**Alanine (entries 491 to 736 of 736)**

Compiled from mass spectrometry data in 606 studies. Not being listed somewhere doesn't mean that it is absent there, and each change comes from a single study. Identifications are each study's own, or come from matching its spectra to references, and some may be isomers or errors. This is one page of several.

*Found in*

- tadpole (Xenopus tropicalis)	1 study
- tail (Xenopus tropicalis)	1 study
- whole tadpole (Xenopus tropicalis)	1 study
- leaf (Zea mays with Cochliobolus heterostrophus)	1 study
- edible part (Zea mays)	1 study
- kernel (Zea mays)	1 study
- gut (microbial community with Mus musculus)	1 study
- small intestine contents (microbial community with Mus musculus)	1 study
- cecal contents (microbial community with Mus musculus)	1 study
- cecal microbiota (microbial community)	1 study
- open ocean surface seawater (microbial community)	1 study
- feces (microbial community with Canis lupus familiaris)	1 study
- lake water (microbial community)	1 study
- coastal seawater (microbial community)	1 study
- open ocean seawater (microbial community)	1 study
- cultured cells (microbial community)	1 study
- surface seawater (microbial community)	1 study
- deep chlorophyll maximum (microbial community)	1 study
- oceanic water column (microbial community)	1 study

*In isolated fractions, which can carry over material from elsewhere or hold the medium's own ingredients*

- culture medium (Mus musculus)	3 studies
- cultured cells, culture medium (Escherichia coli)	2 studies
- culture medium (Homo sapiens)	2 studies
- HL-1 cells, culture medium (Mus musculus)	2 studies
- cultured cells, culture medium (Acinetobacter johnsonii)	1 study
- cultured cells, culture medium (Acinetobacter radioresistens)	1 study
- cultured cells, culture medium (Acutalibacter muris)	1 study
- cultured cells, culture medium (Akkermansia muciniphila)	1 study
- leaf, apoplastic fluid (Arabidopsis thaliana)	1 study
- cultured cells, culture medium (Bacteroides caecimuris)	1 study
- cultured cells, culture medium (Bifidobacterium animalis)	1 study
- cultured cells, culture medium (Blautia coccoides)	1 study
- cultured cells, culture medium (Clostridium innocuum)	1 study
- cultured cells, culture medium (Eggerthella lenta)	1 study
- cultured cells, culture medium (Enterocloster clostridioformis)	1 study
- cultured cells, culture medium (Enterococcus faecalis)	1 study
- cultured cells, culture medium (Flavonifractor plautii)	1 study
- endometrial mesenchymal stem cells, culture medium (Homo sapiens)	1 study
- HT-29 cells, culture medium (Homo sapiens)	1 study
- Caco-2 cells, culture medium (Homo sapiens)	1 study
- cardiac fibroblasts, culture medium (Homo sapiens)	1 study
- induced neural stem cells, culture medium (Homo sapiens)	1 study
- BT-474 cells, culture medium (Homo sapiens)	1 study
- CAR-T cells, culture medium (Homo sapiens)	1 study
- erythrocyte culture medium, culture medium (Homo sapiens)	1 study
- erythrocyte culture medium, culture medium (Homo sapiens with Babesia divergens)	1 study
- lymphoblastoid cell lines, culture medium (Homo sapiens)	1 study
- cultured cells, culture medium (Limosilactobacillus reuteri)	1 study
- cultured cells, culture medium (Muribaculum intestinale)	1 study
- C2C12 myotubes, culture medium (Mus musculus)	1 study
- heart interstitial fluid, interstitial fluid (Mus musculus)	1 study
- kidney interstitial fluid, interstitial fluid (Mus musculus)	1 study
- liver interstitial fluid, interstitial fluid (Mus musculus)	1 study
- lung interstitial fluid, interstitial fluid (Mus musculus)	1 study
- mesenchymal stem cells, cytosol (Mus musculus)	1 study
- mesenchymal stem cells, mitochondria (Mus musculus)	1 study
- cultured cells, culture medium (Streptococcus mutans)	1 study
- HEC-1-A cells, culture medium (Streptococcus pyogenes with Homo sapiens)	1 study
- cultured cells, culture medium (Turicimonas muris)	1 study
- cultured cells, culture medium (Veillonella parvula)	1 study
- feces, extracellular vesicles (microbial community with Homo sapiens)	1 study
- reactor water, culture medium (microbial community)	1 study

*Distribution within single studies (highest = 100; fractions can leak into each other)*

- Canis lupus familiaris: ileum 100, duodenum 85, rectum 7, colon 6
- Quercus ilex: acorn 100, root 81, leaf 35
- Mus musculus: liver 100, heart 71, lung 40, kidney 33
- Mus musculus: liver interstitial fluid interstitial fluid 100, heart interstitial fluid interstitial fluid 71, kidney interstitial fluid interstitial fluid 42, lung interstitial fluid interstitial fluid 30
- Homo sapiens: HK-2 cells 100, 786-M2A cells 23, 786-O cells 23, 786-M1A cells 23

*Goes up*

- glutamine deprivation (24 h) vs untreated, in human BIN-67 ovarian cancer cells: 1.9x (n=4)
- BST204 200 mg/kg plus 5-FU vs 5-FU alone, in tumor-bearing mice, in blood plasma of BALB/c mice: 1.7x (n=6)
- DCBI injury and hemorrhagic shock vs sham, 120 min after end of shock, in plasma of male Yorkshire swine: 1.9x (n=5)
- DCBI injury and hemorrhagic shock vs sham, 240 min after end of shock, in plasma of male Yorkshire swine: 1.8x (n=5)
- RYGB surgery vs diet-induced obesity without surgery, in blood serum of male Wistar IGS rats: 1.6x (n=9)
- acute 5% CCl4 (single dose) vs olive oil control, in serum of adult mice: 1.5x (n=6)
- LPS + IFN-gamma (18 h) vs untreated, in wild-type cells, in bone marrow-derived macrophages from mice: 1.6x (n=4)
- workers aged 3 days vs newly emerged workers, in brains of honeybee workers: 1.9x (n=15)
- workers aged 5 days vs newly emerged workers, in brains of honeybee workers: 1.6x (n=15)
- 1 uM Fasnall vs untreated, in human BT-474 breast cancer cells (intracellular metabolites): 1.6x (n=3)
- 5 uM Fasnall vs untreated, in human BT-474 breast cancer cells (intracellular metabolites): 1.8x (n=3)
- 40 uM Fasnall vs untreated, in human BT-474 breast cancer cells (intracellular metabolites): 2.3x (n=3)
- serine-free vs serine-replete medium, in GOT1 knockout cells, in activated CD8+ T cells from mouse spleen and lymph nodes, cultured in vitro: 2.7x (n=3)
- GOT1 knockout vs wild type, in serine-free medium, in activated CD8+ T cells from mouse spleen and lymph nodes, cultured in vitro: 1.6x (n=3)
- DSS colitis (1.5% DSS for 5 days) vs control, in cecal contents of C57BL/6 mice: 15x (n=5)
- conventional microbiota vs germ-free, in cecal contents of adult male Swiss Webster mice: 1.8x (n=3)
- simplified microbiota colonization vs germ-free, in cecum content of 12-week-old mice: 4.2x (n=8)
- 14SM colonization vs germ-free, both on fiber-free diet, in cecal contents of BALB/c mice colonized with a 14-member synthetic human gut microbiota vs cecal contents of germ-free BALB/c mice: 2x (n=4)
- delta-aqpZ vs wild type, both 2 days in 5 mM glucose, in Synechocystis sp. PCC 6803 GT strain cells: 6.5x (n=7)
- LPM virulence-inducing medium (4 h) vs LB rich medium, in Salmonella Typhimurium ATCC 14028 cells grown in Luria-Bertani medium: 2.2x (n=3)
- LPM virulence-inducing medium (20 h) vs LB rich medium, in Salmonella Typhimurium ATCC 14028 cells grown in Luria-Bertani medium: 2x (n=3)
- VISA mutant 2 vs parent strain MM66, in cells of Staphylococcus aureus hVISA strain MM66: 1.6x (n=3)
- VISA mutant 3 vs parent strain MM66, in cells of Staphylococcus aureus hVISA strain MM66: 2.2x (n=3)
- co-culture with Streptococcus gordonii vs F. nucleatum alone, in Fusobacterium nucleatum subsp. nucleatum ATCC 25586 cells grown in defined medium in a Transwell lower chamber: 2.1x (n=3)
- co-culture with S. gordonii and V. parvula vs F. nucleatum alone, in Fusobacterium nucleatum subsp. nucleatum ATCC 25586 cells grown in defined medium in a Transwell lower chamber: 2.1x (n=3)
- rapamycin vs DMSO, wild-type, in Saccharomyces cerevisiae cells grown in YPAD medium: 3.2x (n=4)
- rapamycin vs DMSO, gem1 knockout, in Saccharomyces cerevisiae cells grown in YPAD medium: 3.7x (n=4)
- histone H3 H113N mutant vs wild type, in Saccharomyces cerevisiae cells grown in synthetic complete medium: 1.6x (n=5)
- GSH1 deletion vs wild type, in Saccharomyces cerevisiae cells grown in synthetic complete medium: 2.3x (n=5)
- codY mutant vs wild type, 6 h, in Staphylococcus aureus UAMS-1 cells grown in TSB with 14 mM glucose: 5.4x (n=3)
- Flavonifractor plautii culture vs uninoculated medium, in culture supernatant of Flavonifractor plautii grown anaerobically in modified BHI broth vs uninoculated modified BHI broth processed like culture supernatants: 1.9x (n=4)
- 4 h methionine removal vs 0 h (methionine-supplemented), in met6 knockout Saccharomyces cerevisiae CEN.PK cells: 5.7x (n=3)
- 15 h methionine removal vs 0 h (methionine-supplemented), in met6 knockout Saccharomyces cerevisiae CEN.PK cells: 7.4x (n=3)
- 4 h after SAM withdrawal vs 0 h, in SAM1 SAM2 double-knockout Saccharomyces cerevisiae cells (CEN.PK): 5.2x (n=3)
- 6 h after SAM withdrawal vs 0 h, in SAM1 SAM2 double-knockout Saccharomyces cerevisiae cells (CEN.PK): 6.8x (n=3)
- 15 h after SAM withdrawal vs 0 h, in SAM1 SAM2 double-knockout Saccharomyces cerevisiae cells (CEN.PK): 8.5x (n=3)
- 48 h vs 6 h of growth in CHG-R medium, in anaerobic liquid cultures of Eggerthella lenta (cells and medium): 1.5x (n=3)
- 48 h vs 6 h of growth in CHG medium, in anaerobic liquid cultures of Fusobacterium nucleatum (cells and medium): 1.8x (n=3)
- 48 h vs 6 h of growth in Mega medium, in anaerobic liquid cultures of Fusobacterium nucleatum (cells and medium): 1.8x (n=3)
- stromal cell conditioned medium vs unconditioned medium, in culture medium conditioned by mouse OP9 stromal cells vs DMEM culture medium incubated without cells: 2.5x (n=5)
- medium conditioned 24 h by pulmonary artery smooth muscle cells vs fresh growth medium, in complete vascular smooth muscle cell growth medium vs complete vascular smooth muscle cell growth medium, not exposed to cells: 3.5x (n=3)
- clindamycin with synbiotic (days 26-28) vs baseline, in feces of healthy adult domestic shorthair cats: 2.1x (n=8)
- colorectal cancer vs healthy control, in extracellular vesicles isolated from stool of adults: 1.8x (n=36)
- exclusive enteral nutrition diet vs omnivore diet, in stool of healthy adult volunteers: 1.8x (n=10)
- conventional microbiota vs germ-free, in feces of adult male Swiss Webster mice: 2.3x (n=3)
- age 2 months vs birth, in feces of infants and young children: 2.2x (n=40)
- age 6 months vs birth, in feces of infants and young children: 2.1x (n=40)
- age 24 months vs birth, in feces of infants and young children: 2.3x (n=40)
- high-cellulose purified diet with 8% inulin vs low-fiber purified diet, both with anti-PD-1, in feces of female C57BL/6J mice bearing subcutaneous tumors: 1.7x (n=6)
- Altered Schaedler flora colonization vs germ-free, in feces of adult male C57BL/6 mice: 2.6x (n=6)
- specific pathogen free microbiota vs germ-free, in feces of adult male C57BL/6 mice: 6.8x (n=6)
- 5 days low serum vs standard culture, patient fibroblasts, in cultured human fibroblasts from patients: 1.8x (n=7)
- cystine deprivation vs complete medium, in human HT1080 fibrosarcoma cells: 1.7x (n=3)
- DCVC (6 h) vs untreated, in human HTR-8/SVneo trophoblast cells: 1.6x (n=5)
- DCVC (12 h) vs untreated, in human HTR-8/SVneo trophoblast cells: 1.5x (n=5)
- 1000 nM methotrexate (24 h) vs vehicle, in human K562 cells: 1.9x (n=10)
- 100 nM folic acid vs 2,000 nM folic acid (6 days), in human K562 cells cultured in RPMI: 2.2x (n=4)
- SHIN1 (1.25 uM, 48 h) vs vehicle, both in 2000 nM folic acid, in human K562 cells: 4.3x (n=3)
- 100 nM folic acid for 8 days vs 2,000 nM folic acid, in human K562 cells: 2x (n=3)
- 100 nM vs 2000 nM folic acid for 6 days, both with vehicle, in human K562 cells: 1.7x (n=4)
- 240 min vs baseline of perfusion, warm ischemia kidneys, in perfusate of isolated pig kidneys perfused normothermically with autologous whole blood: 5.5x (n=6)
- warm ischemia vs control kidneys, at 1 h of perfusion, in red blood cell based perfusate of isolated normothermically perfused pig kidneys: 2.9x (n=3)
- 4 h of perfusion vs baseline in control kidneys, in red blood cell based perfusate of isolated normothermically perfused pig kidneys: 13x (n=3)
- 4 h of perfusion vs baseline in warm ischemia kidneys, in red blood cell based perfusate of isolated normothermically perfused pig kidneys: 19x (n=3)
- 4 h of perfusion vs baseline in cold ischemia kidneys, in red blood cell based perfusate of isolated normothermically perfused pig kidneys: 10x (n=4)
- 60 min of perfusion vs baseline, kidneys donated after circulatory death, in perfusate of normothermically perfused human kidneys donated after circulatory death and not used for transplantation: 13x (n=4)
- 2 h of perfusion vs baseline, kidneys donated after circulatory death, in perfusate of normothermically perfused human kidneys donated after circulatory death and not used for transplantation: 22x (n=4)
- 4 h of perfusion vs baseline, kidneys donated after circulatory death, in perfusate of normothermically perfused human kidneys donated after circulatory death and not used for transplantation: 28x (n=4)
- ndufs2-/- vs wild type, in whole 7-day-old zebrafish larvae: 2.2x (n=3)
- drought for 12 days vs well-watered, wild type, in rosette leaves of 3-week-old Arabidopsis thaliana Col-0 (DR5 line) plants: 5x (n=5)
- drought for 14 days vs well-watered, wild type, in rosette leaves of 3-week-old Arabidopsis thaliana Col-0 (DR5 line) plants: 3.1x (n=5)
- drought for 12 days vs well-watered, hda6 mutant, in rosette leaves of 3-week-old Arabidopsis thaliana Col-0 (DR5 line) plants: 2.1x (n=5)
- high-fat diet vs chow diet, in liver of adult male C57BL/6 mice: 1.8x (n=4)
- chronic 10% CCl4 vs olive oil control, in liver of mice: 1.5x (n=6)
- ASCT2 (SLC1A5) knockout vs sgLuc control, both in low serine (50 uM) medium, in human MCF7 breast cancer cells: 2.7x (n=3)
- 100 nM folic acid for 2 days vs 2,000 nM folic acid, in mouse erythroleukemia (MEL) cells in culture: 1.6x (n=4)
- 100 nM folic acid for 4 days vs 2,000 nM folic acid, in mouse erythroleukemia (MEL) cells in culture: 1.8x (n=4)
- GF109203X vs vehicle, both at 100 nM folic acid, in mouse erythroleukemia (MEL) cells: 2x (n=4)
- BCS plus copper chloride vs BCS alone, in human NALM6 leukemia cells: 1.7x (n=3)
- pollination vs no pollination at 2 days after anthesis, wild type, in ovaries of Micro-Tom tomato plants: 1.6x (n=6)
- melanized pupae vs red-eye pupae, in whole pupae of the alfalfa leafcutting bee Megachile rotundata: 1.7x (n=20)
- zinc sulfate (300 µmol/L, 1 week) vs untreated, in roots of hydroponically grown Amaranthus caudatus plants: 2.1x (n=3)
- germinated 24 h (30 °C, 6 h light, 110% water) vs soaked 5 h, in seeds of cowpea (Vigna unguiculata): 14x (n=3)
- 35 °C vs 25 °C germination, both dark and 80% water, in seeds of cowpea (Vigna unguiculata): 7.3x (n=3)
- 35 °C vs 25 °C germination, both 12 h light and 140% water, in seeds of cowpea (Vigna unguiculata): 1.5x (n=3)
- late (24 h) vs early (12 h) imbibition at 25°C, in seeds of Lens culinaris cv. Anicia: 4.3x (n=3)
- early imbibition at 30°C (8 h) vs dry seeds, in seeds of Lens culinaris cv. Anicia: 2.2x (n=3)
- late (24 h) vs early (8 h) imbibition at 30°C, in seeds of Lens culinaris cv. Anicia: 3.3x (n=3)
- pyruvate and uridine supplementation vs none, both with 50 uM BCS, in human SEM leukemia cells: 1.6x (n=3)
- pyruvate and uridine vs vehicle, in human SEM leukemia cells: 1.8x (n=3)
- pyruvate and uridine vs vehicle, in control sgRNA cells, in human SEM leukemia cells expressing Cas9 and a control intergenic sgRNA: 2.1x (n=3)
- pyruvate and uridine vs vehicle, in SLC31A1 knockout cells, in human SEM leukemia cells expressing Cas9 and an SLC31A1-targeting sgRNA: 1.6x (n=3)
- rosiglitazone vs untreated differentiation, in human SGBS cells differentiated in culture into adipocytes: 3x (n=4)
- 10 µM MINCH vs untreated, in human SGBS cells differentiated in culture into adipocytes: 1.8x (n=4)
- rosiglitazone vs untreated differentiation, in culture medium (supernatant) of human SGBS cells differentiated into adipocytes: 2.9x (n=4)
- 10 µM MINCH vs untreated, in culture medium (supernatant) of human SGBS cells differentiated into adipocytes: 1.9x (n=4)
- E8I-Cre ATF4 transgene expression vs no-Cre control, in CD3/CD28-activated OT-1 T cells from mouse splenocytes: 2.6x (n=4)

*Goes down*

- MDI differentiation day 8 vs undifferentiated, in mouse 3T3-L1 cells: 3.2x (n=3)
- Idh3b siRNA vs control siRNA, day 7 of differentiation, in mouse 3T3-L1 cells: 3x (n=3)
- 786-M1A ccRCC cells vs HK2 renal epithelial cells, in human 786-M1A clear cell renal carcinoma metastatic cells cultured in Plasmax with 2.5% FBS vs human HK2 renal proximal tubule epithelial cells cultured in Plasmax with 2.5% FBS: 2.8x (n=12)
- 786-M2A ccRCC cells vs HK2 renal epithelial cells, in human 786-M2A clear cell renal carcinoma metastatic cells cultured in Plasmax with 2.5% FBS vs human HK2 renal proximal tubule epithelial cells cultured in Plasmax with 2.5% FBS: 3.2x (n=12)
- 786-O ccRCC cells vs HK2 renal epithelial cells, in human 786-O clear cell renal carcinoma cells cultured in Plasmax with 2.5% FBS vs human HK2 renal proximal tubule epithelial cells cultured in Plasmax with 2.5% FBS: 3x (n=12)
- glucose deprivation (24 h) vs untreated, in human BIN-67 ovarian cancer cells: 2x (n=4)
- running exercise for six weeks vs sedentary, in blood of adult male C57BL/6J mice: 2.1x (n=9)
- bacteremia without sepsis vs ambulatory controls, in plasma from adult humans: 1.7x (n=18)
- HER2 breast cancer vs women without breast cancer, in plasma of adult women: 1.6x (n=9)
- luminal B breast cancer vs women without breast cancer, in plasma of adult women: 1.6x (n=9)
- trauma patients vs healthy volunteers, in serum from adult volunteers vs serum from healthy adult volunteers: 1.7x (n=6)
- 16 h fast vs fed, SIRT1 overexpression, in serum of 15-month-old male mice: 1.6x (n=7)
- 4 h fast vs fed, SIRT1 overexpression, in serum of 15-month-old male mice: 1.9x (n=7)
- 24 h fasted vs fed, both saline-treated, in serum of adult male mice: 2.6x (n=4)
- HCT-116 xenograft (vehicle) vs healthy mice, in serum of male mice: 1.8x (n=5)
- STZ plus high-fat diet (STAM) vs control at 7 weeks of age, in serum of male C57BL/6 STAM-model mice at 7 weeks of age: 1.8x (n=5)
- 5 uM TVB-2640 vs untreated, in culture medium of human BT-474 breast cancer cells: 1.5x (n=3)
- MCJ knockout vs wild type, in CD8 CAR-T cells generated in vitro from mouse lymph node and spleen T cells: 2.3x (n=3)
- streptomycin treatment vs untreated, in cecal contents of adult C57BL/6 mice: 2.4x (n=4)
- vancomycin vs placebo, both on high-fat diet, in cecal contents of 129S1/SvImJ mice: 1.7x (n=4)
- metronidazole vs placebo, both on high-fat diet, in cecal contents of C57BL/6J mice: 3.4x (n=4)
- vancomycin vs placebo, both on high-fat diet, in cecal contents of C57BL/6J mice: 4.3x (n=4)
- SPF microbiota colonization vs germ-free, in cecum content of 12-week-old mice: 4.2x (n=7)
- fiber-rich vs fiber-free diet, both colonized with 14SM, in cecal contents of BALB/c mice colonized with a 14-member synthetic human gut microbiota: 2.4x (n=4)
- ridA knockout vs wild type, in Salmonella enterica cells grown in M9 minimal medium: 1.6x (n=6)
- 4 °C vs -1 °C, both at salinity 32, in axenic cultures of the sea-ice diatom Nitzschia lecointei: 1.5x (n=3)
- concanamycin A vs DMSO, wild-type, in Saccharomyces cerevisiae cells grown in YPAD medium: 1.6x (n=4)
- 0.15 mM MnCl2 vs untreated, in Bacillus subtilis mneP mneS mutant cells grown in LB: 4x (n=3)
- 0.15 mM MnCl2 vs untreated, in Bacillus subtilis sodA mutant cells grown in LB: 1.7x (n=3)
- 0.15 mM MnCl2 vs untreated, in Bacillus subtilis yqgC sodA double mutant cells grown in LB: 5.2x (n=3)
- 0.15 mM MnCl2 vs untreated, in Bacillus subtilis yqgC mutant cells grown in LB: 1.6x (n=3)
- yqgC sodA mutant vs wild type, both with 0.15 mM MnCl2, in Bacillus subtilis yqgC sodA double mutant cells grown in LB vs Bacillus subtilis CU1065 cells grown in LB: 4.6x (n=3)
- 0.15 mM MnCl2 for 60 min vs untreated, mneP mneS deletion, in Bacillus subtilis CU1065 cells grown in LB: 2.6x (n=3)
- 0.15 mM MnCl2 for 60 min vs untreated, yqgC sodA deletion, in Bacillus subtilis CU1065 cells grown in LB: 2.5x (n=3)
- PolG D256A mutant vs wild-type PolG tumor-derived cell lines, in culture medium conditioned by mouse non-small-cell lung cancer tumor-derived cell lines: 2.4x (n=4)
- Bacteroides acidifaciens colonization vs germ-free, in feces of germ-free C57BL/6 mice: 1.6x (n=4)
- clindamycin with synbiotic (end of 21-day treatment) vs baseline, in feces of healthy adult domestic shorthair research cats: 3x (n=7)
- healthy human fecal microbiota transplantation vs untreated, in feces of gnotobiotic C57BL/6 mice colonized with ulcerative colitis patient gut microbiota: 1.6x (n=9)
- Fh1 knockout vs Fh1fl/fl, both with non-targeting siRNA, in mouse Fh1-/- kidney-derived cell clones CL1 and CL19 vs mouse Fh1fl/fl kidney-derived cells: 1.5x (n=5)
- 48 h fasting vs control, in gastrocnemius muscle of 4-month-old male C57BL/6J mice: 1.6x (n=4)
- continuous isoflurane anesthesia vs cervical dislocation, in heart of adult male C57BL/6J mice: 1.6x (n=8)
- pentobarbital anesthesia vs cervical dislocation, in heart of adult male C57BL/6J mice: 1.7x (n=8)
- SDHB knockout vs wild type, in human HEK293T cells: 1.8x (n=6)
- UQCRC1 knockout vs wild type, in human HEK293T cells: 1.7x (n=6)
- SNAT2 knockout (no doxycycline) vs SNAT2 re-expressed (doxycycline), in mouse HY15549 iSNAT2 KPC pancreatic cancer cells (endogenous Slc38a2 deleted, dox-inducible human SLC38A2): 3.4x (n=5)
- dilated cardiomyopathy vs donor, males, in left ventricular myocardium of human hearts: 1.5x (n=7)
- human amylin transgenic (HIP) vs wild type, in liver of 1-year-old rats: 1.9x (n=10)
- day 21 vs day 7 after birth, in liver of C57BL/6 mice: 2.4x (n=5)
- day 28 vs day 7 after birth, in liver of C57BL/6 mice: 2.6x (n=5)
- day 56 vs day 7 after birth, in liver of C57BL/6 mice: 2.6x (n=5)
- 24 h fasted vs fed, both saline-treated, in liver of adult male C57BL/6J mice: 1.8x (n=4)
- PIK3CA E545K mutant vs wild type, in human MCF7 breast cancer cells with PIK3CA: 3.3x (n=5)
- hSPAR overexpression vs empty vector, in human MDA-MB-231 breast cancer cells: 2.6x (n=3)
- hSPAR-C overexpression vs empty vector, in human MDA-MB-231 breast cancer cells: 2.8x (n=3)
- inosine vs vehicle, both in 2,000 nM folic acid, in mouse erythroleukemia (MEL) cells: 1.8x (n=3)
- long-chain triglyceride ketogenic diet vs control diet, in WM3000 human melanoma xenograft tumors in mice: 1.6x (n=12)
- BCS vs vehicle, in human NALM6 leukemia cells: 2.8x (n=3)
- BCS vs vehicle, in human NALM6 leukemia cells: 2.5x (n=3)
- carboplatin-resistant vs parental, in human OVCAR-5 cells: 2.9x (n=3)
- 3 °C and salinity 21 vs 0 °C and salinity 35, in particulate matter from incubated surface seawater microbial community, western Antarctic Peninsula: 4x (n=3)
- anticyclonic vs cyclonic eddy center, 20 m above deep chlorophyll maximum, in suspended particulate matter from the North Pacific Subtropical Gyre collected on 0.2 um filters: 2.6x (n=3)
- anticyclonic vs cyclonic eddy center, 10 m below deep chlorophyll maximum, in suspended particulate matter from the North Pacific Subtropical Gyre collected on 0.2 um filters: 2.1x (n=3)
- soaked 5 h vs control (unsoaked) seeds, in seeds of cowpea (Vigna unguiculata): 2.6x (n=3)
- 12 h vs 2 min after shift from high CO2 to ambient air, in shoots of 2-week-old Arabidopsis thaliana Col plants grown under high CO2: 1.8x (n=3)
- nitrogen deficiency vs nitrogen sufficient, both well watered, in shoots of Arabidopsis thaliana accession Col-0: 3.2x (n=6)
- nitrogen deficiency vs nitrogen sufficient, both well watered, in shoots of Arabidopsis thaliana accession Bur-0: 3.7x (n=7)
- combined drought and nitrogen deficiency vs well watered nitrogen sufficient, in shoots of Arabidopsis thaliana accession Bur-0: 1.9x (n=7)
- nitrogen deficiency vs nitrogen sufficient, both well watered, in shoots of Arabidopsis thaliana accession Cvi-0: 2.6x (n=7)
- continuous isoflurane anesthesia vs cervical dislocation, in gastrocnemius skeletal muscle of adult male C57BL/6J mice: 1.6x (n=8)
- ketamine anesthesia vs cervical dislocation, in gastrocnemius skeletal muscle of adult male C57BL/6J mice: 1.6x (n=8)
- pentobarbital anesthesia vs cervical dislocation, in gastrocnemius skeletal muscle of adult male C57BL/6J mice: 1.7x (n=8)

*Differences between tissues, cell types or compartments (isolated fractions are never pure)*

- colon vs ileum, in intestinal contents of healthy adult dogs: 5.8x lower (n=6)
- kidney vs liver, in Mus musculus: 1.6x lower (n=3)
- kidney vs heart, in Mus musculus: 3.1x lower (n=8)
- kidney vs heart interstitial fluid, in Mus musculus interstitial fluid: 2.2x lower (n=8)
- leaf vs acorn, in Quercus ilex: 2.1x lower (n=3)
- liver vs kidney, in Mus musculus: 4.2x higher (n=3)
- lung vs heart, in Mus musculus: 1.7x lower (n=7)
- lung vs heart interstitial fluid, in Mus musculus interstitial fluid: 1.7x lower (n=8)
- root vs leaf, in Quercus ilex: 2x higher (n=3)
- sea-ice meltwater vs seawater, in particulate matter from sea-ice meltwater near Palmer Station, western Antarctic Peninsula vs particulate matter from surface seawater near Palmer Station, western Antarctic Peninsula: 23x lower (n=3)
- deep chlorophyll maximum vs surface, in suspended particulate matter from the North Pacific Subtropical Gyre collected on 0.2 um filters: 1.7x higher (n=33)
- 175 m vs deep chlorophyll maximum, in suspended particulate matter from the North Pacific Subtropical Gyre collected on 0.2 um filters: 5.4x lower (n=33)